**Cupriavidus necator H16_B2351 (Short-chain dehydrogenase of various substrate specificities) [Q0JYP1]**

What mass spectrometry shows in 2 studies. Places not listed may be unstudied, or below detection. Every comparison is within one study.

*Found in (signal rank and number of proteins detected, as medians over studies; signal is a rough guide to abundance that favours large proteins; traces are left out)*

- cultured cells [no. 310 of 2000 (1 study)]

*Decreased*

- Cupriavidus necator H16 cells from substrate-limited chemostats; dilution rate 0.25 per h vs 0.05 per h, both fructose-limited: 12x (n=4)
- Cupriavidus necator H16 strain 2071 autotrophic cultures; 5% CO2 vs 0.05% CO2: 4.3x (n=3)